Gpr37, Prosaposin receptor GPR37, Mus musculus

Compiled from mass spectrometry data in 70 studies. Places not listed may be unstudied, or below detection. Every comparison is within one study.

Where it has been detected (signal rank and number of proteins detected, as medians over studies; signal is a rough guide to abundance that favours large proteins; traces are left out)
- cerebrospinal fluid — no. 210 of 1500 (6 studies, 150 to 370)
- cortex — no. 1300 of 6700 (1 study)
- retina — no. 970 of 3800 (12 studies, middle half 700 to 1200)
- hypothalamus — no. 2100 of 6700 (4 studies, 1800 to 3600)
- corpus callosum — no. 2100 of 5100 (2 studies, 760 to 3400)
- hippocampus — no. 2200 of 5700 (14 studies, middle half 1600 to 2700)
- brain — no. 2800 of 6600 (15 studies, middle half 2300 to 3900)
- neural retina — no. 2900 of 6200 (2 studies, 2200 to 3500)
- cerebellum — no. 2900 of 6500 (2 studies, 1700 to 4200)
- cerebral cortex — no. 2800 of 5800 (4 studies, 2000 to 4800)
- striatum — no. 4100 of 7800 (3 studies, 2200 to 5400)
- thalamus — no. 5400 of 8800 (1 study)

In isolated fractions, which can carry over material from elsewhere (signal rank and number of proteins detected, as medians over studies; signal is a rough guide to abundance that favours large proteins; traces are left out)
- brain and spinal cord, myelin — no. 590 of 4400 (1 study)
- retina, membranes — no. 670 of 4200 (1 study)
- brain, extracellular vesicles — no. 790 of 3700 (1 study)
- hippocampus, synaptosomes — no. 2200 of 8100 (1 study)

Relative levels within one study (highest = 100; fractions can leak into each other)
- brain 100
- dorsal spinal cord 100, dorsal root ganglion 4

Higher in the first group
- 4 weeks vs 1 week of age, in brain of C57BL/6J mice: 3.8× (n=9)
- 8 weeks vs 4 weeks of age, in brain of C57BL/6J mice: 1.5× (n=10)
- 3 months vs 1 month old, wild type, in crude synaptic vesicle fraction from brains of mice: 2× (n=3)

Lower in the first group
- 18 months vs 3 months of age, A30P transgenic, in cerebrospinal fluid of mice: 1.6× (n=6)
- lysolecithin lesion at 7 dpi vs no injection, in corpus callosum of mice: 1.5× (n=4)
- lysolecithin lesion at 14 dpi vs no injection, in corpus callosum of mice: 1.7× (n=5)

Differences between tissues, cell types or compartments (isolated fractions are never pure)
- isolated brain endothelial cells vs full brain tissue, in Mus musculus: quantified only in Full brain (n=4)
- dorsal spinal cord vs dorsal root ganglia, in Mus musculus: 23× higher (n=6)
- outer nuclear layer vs photoreceptor segments, in control mice, in Mus musculus: 1.9× higher (n=6)